**gshB – Glutathione synthetase in Pseudomonas aeruginosa**

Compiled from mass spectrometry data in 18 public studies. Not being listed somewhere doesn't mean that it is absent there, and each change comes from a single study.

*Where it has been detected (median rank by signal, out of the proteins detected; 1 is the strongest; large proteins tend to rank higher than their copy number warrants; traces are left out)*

pellicle biofilm: #150 of 1800 (1 study)
cultured cells (Pseudomonas aeruginosa with Pseudomonas phage WCHPA-P1): #320 of 3400 (1 study)
cultured cells: #680 of 2800 (15 studies, middle half 510 to 770)
cultured cells (Pseudomonas aeruginosa with Pseudomonas phage phiKZ): #990 of 3000 (2 studies, 510 to 1500)
intracellular in epithelial cells (Pseudomonas aeruginosa with Homo sapiens): #1700 of 4200 (1 study)

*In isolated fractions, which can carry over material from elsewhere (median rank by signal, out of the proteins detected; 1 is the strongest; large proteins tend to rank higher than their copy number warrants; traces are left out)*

cultured cells, membranes: #780 of 3600 (1 study)

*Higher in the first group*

Pseudomonas aeruginosa cultured in LB medium to early stationary phase; oxaborole-resistant mutant 5 vs wild type: 2.2-fold (n=4)
Pseudomonas aeruginosa cultured in LB medium to early stationary phase; oxaborole-resistant mutant 7 vs wild type: 2.1-fold (n=4)
Pseudomonas aeruginosa cultured in LB medium to early stationary phase; oxaborole-resistant mutant 10 vs wild type: 1.7-fold (n=4)
Pseudomonas aeruginosa cultured in LB medium to early stationary phase; oxaborole-resistant mutant 11 vs wild type: 1.8-fold (n=4)